# rlmE (Ribosomal RNA large subunit methyltransferase E), Nitrososphaera viennensis

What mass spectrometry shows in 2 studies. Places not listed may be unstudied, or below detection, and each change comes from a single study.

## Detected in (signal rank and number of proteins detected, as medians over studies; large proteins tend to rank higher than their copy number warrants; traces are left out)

• cultured cells; no. 630 of 1200 (1 study)

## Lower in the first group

• Nitrososphaera viennensis strain EN76 cultures; 0 mM vs 0.25 mM inorganic carbon, with pyruvate: 2.1-fold (n=5)
• Nitrososphaera viennensis strain EN76 cultures; 0.1 mM vs 0.25 mM inorganic carbon, with pyruvate: 1.5-fold (n=5)